# Metabolites identified in a Finegoldia magna culture grown 72 h without bile acids

Finegoldia magna, an anaerobic Gram-positive coccus of human skin and mucosa, was grown for 72 hours in growth medium with no bile acids added. This culture is the untreated reference for a study of how bacteria respond to bile acids. Compounds were named by matching tandem mass spectra to public spectral libraries.

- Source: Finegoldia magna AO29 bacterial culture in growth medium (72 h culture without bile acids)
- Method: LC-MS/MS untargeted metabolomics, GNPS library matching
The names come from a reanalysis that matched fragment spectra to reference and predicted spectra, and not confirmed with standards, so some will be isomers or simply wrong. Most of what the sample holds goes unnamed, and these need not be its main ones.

- Cyclo(Trp-Pro)
- cyclo(Tyr-Pro)

Two cyclic dipeptides (diketopiperazines) were matched, cyclo(Trp-Pro) and cyclo(Tyr-Pro). Many bacteria make such compounds, but they can also form when peptone-rich media are heated, so their origin here is uncertain.